== Proximity partners of the PKA catalytic subunit Tpk3 in budding yeast (TurboID) ==

Tpk3 is one of three catalytic subunits of yeast cAMP-dependent protein kinase (PKA) and is the paralog of Tpk1. Cells carrying Tpk3 fused to the TurboID biotin ligase were grown in glucose and given biotin, labelling nearby proteins. Biotinylated proteins were captured on streptavidin beads and compared with captures from untagged wild-type cells.

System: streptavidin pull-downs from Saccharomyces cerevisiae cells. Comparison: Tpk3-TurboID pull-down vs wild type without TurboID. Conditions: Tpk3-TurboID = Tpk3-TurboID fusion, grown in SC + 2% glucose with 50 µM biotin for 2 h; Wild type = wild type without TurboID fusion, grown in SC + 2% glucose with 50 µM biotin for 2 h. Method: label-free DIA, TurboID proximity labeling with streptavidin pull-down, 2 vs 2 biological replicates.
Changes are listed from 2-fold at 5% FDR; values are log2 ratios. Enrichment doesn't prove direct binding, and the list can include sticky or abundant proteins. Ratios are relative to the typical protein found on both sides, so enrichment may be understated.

Of 2834 proteins tested, 1 was enriched.

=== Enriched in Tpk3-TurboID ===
symbol	accession	protein name	log2 fold change
AIM21	P40563	Altered inheritance of mitochondria protein 21	+5.1

The actin-patch protein Aim21 is the one protein that passes this strict test, enriched about 34-fold. Its strong enrichment matches what is seen with the other catalytic subunits. The two Tpk3 captures agree less well with each other than the controls do, which limits how many weaker partners can be called.